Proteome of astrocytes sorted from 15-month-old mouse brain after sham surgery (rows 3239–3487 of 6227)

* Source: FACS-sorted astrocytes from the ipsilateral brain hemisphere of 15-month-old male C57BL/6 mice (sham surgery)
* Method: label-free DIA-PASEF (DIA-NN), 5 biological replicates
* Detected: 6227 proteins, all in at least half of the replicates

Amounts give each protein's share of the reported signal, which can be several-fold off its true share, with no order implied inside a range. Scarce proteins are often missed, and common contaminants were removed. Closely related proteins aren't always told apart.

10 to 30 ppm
1700017B05Rik; 5031439G07Rik; Aacs; Abcc4; Abhd16a; Acad11; Actr3b; Adam22; Adcyap1r1; Afg2b; Alg13; Amer2; Ano10; Anxa4; Ap1g1; Arhgap12; Arhgef7; Arln; Armh1; Asb6; Ash2l; Atp13a1; Bax; Bcs1l; Brms1l; Brox; Btd.
C1qtnf4; Cacna2d1; Cbx7; Ccdc22; Cdh13; Cdkn2aip; Cfap418; Cfap57; Cic; Clasp1; Clcn4; Cmtr1; Cnpy4; Cntrl; Cobll1; Commd7; Comtd1; Crebbp; Crnkl1; Crtc3; Ctnnbip1; Ctnnbl1; Ctr9; Cul4a; Dars2; Ddc; Ddx3y.
Des; Dip2b; Dnajc7; Dnlz; Dnttip2; Dock4; Dpp6; Dr1; Efl1; Egfr; Ehd4; Eif5b; Eipr1; Entpd1; Epb41l1; Exoc8; Exog; Exosc4; Extl3; Fabp3; Fars2; Flnc; Fmn2; Fmo5; Fmr1; Fsd1; Fxyd6.
Gabarapl1; Galk1; Gcn1; Gde1; Gfer; Gmpr; Gnaz; Gng3; Gnl1; Gnptg; Golph3l; Gpc5; Gps2; Gria2; Grsf1; Hdac3; Hsdl1; Igsf1; Ing3; Inppl1; Insr; Irf2bp1; Itprid2; Jam2; Kdm1a; Kiaa0513; Kif2a.
Kif5c; Klc4; Klf3; Lama1; Lama5; Lamb1; Lars2; Lin52; Lin7a; Lysmd2; Mapk8ip3; Mark1; Mdm1; Mertk; Metap1; Mettl3; Mettl9; Mgat5; Mospd2; Mre11; Mrpl1; Mrpl53; Mrpl55; Mrps16; Mrps18b; Mrps21; Mterf2.
Mtmr1; Mtmr10; Mtnd4; Nans; Nat1; Nat8f7/Nat8f3; Ncoa1; Ndufaf6; Nek9; Nf1; Nip7; Npl; Nr1d1; Nsdhl; Nubpl; Nxf1; Pals1; Parn; Parp1; Pbdc1; Pcdh1; Pcna; Pde1b; Pes1; Pex5; Phc3; Phf2.
Pibf1; Plcl1; Pofut1; Polr1c; Pon3; Ppm1h; Ppp2r5c; Prcp; Prkra; Prpf3; Prpsap1; Psmf1; Pten; Ptges; UPF0729 protein C18orf32 homolog (Q91WE4); Rabgef1; Ranbp9; Rasa3; Rbm12b2; Rbpms; Renbp; Reps1; Rgs10; Rgs20; Ripor2; Rnf114; Rpa2.
Rph3a; Rpl36a; Rwdd4; S1pr1; Scaf4; Scamp3; Scrn3; Sdhaf1; Sgpl1; Sh3pxd2b; Sik3; Sirt3; Slc25a21; Slc30a1; Slc44a1; Slc8a1; Sltm; Slu7; Sntb2; Snx18; Sod3; Sox2; Srp14; Srpk2; Stag1; Stam2; Stard7.
Stn1; Stx8; Taf4; Tbc1d5; Tbl1x; Tfcp2; Thoc2; Tlcd1; Tmed1; Tmem106b; Tmem201; Tmsb15l; Tnks1bp1; Trim33; Tstd3; Ttc19; Ttr; Unc119b; Usp3; Vamp5; Vps33a; Vps36; Vps37c; Wasf2; Washc3; Wdr26; Wdr54.
Wrnip1; Xdh; Zc3h4; Zfyve21; Zmym4; Znf280c.